farsb (Phenylalanine--tRNA ligase beta subunit), Danio rerio

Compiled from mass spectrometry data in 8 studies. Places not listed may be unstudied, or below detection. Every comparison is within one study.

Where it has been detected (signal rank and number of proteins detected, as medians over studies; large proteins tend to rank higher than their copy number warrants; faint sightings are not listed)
- sperm	rank 430 of 4700 (1 study)
- PAC2 cells	rank 680 of 6400 (1 study)
- atrium	rank 960 of 5300 (1 study)
- ventricle	rank 1100 of 5000 (1 study)
- eye	rank 960 of 2700 (1 study)
- liver	rank 1400 of 5200 (1 study)
- larva	rank 1600 of 6000 (1 study)
- larval trunk	rank 2300 of 5700 (1 study)

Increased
- eif2b3 knockout vs wild type [deyolked whole zebrafish larvae]: 1.4× (n=3)

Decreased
- day 28 (late stationary phase) vs day 4 (early exponential phase) [zebrafish PAC2 embryonic cell line cultured cells]: 1.7× (n=3)
- day 18 (early stationary phase) vs day 7 (mid-exponential phase) [zebrafish PAC2 embryonic cell line cultured cells]: 1.5× (n=3)